Title: TG 18:3_16:0_16:1

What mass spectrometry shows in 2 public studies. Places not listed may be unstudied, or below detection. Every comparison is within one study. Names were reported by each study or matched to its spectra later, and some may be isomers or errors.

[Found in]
• blood plasma (Homo sapiens)  1 study
• lung (Mus musculus)  1 study
• lung (Mus musculus with Mycobacterium tuberculosis)  1 study

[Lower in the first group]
• 12 weeks after Mycobacterium tuberculosis infection vs uninfected [lung of adult female BALB/c mice]: 2.3x (n=5)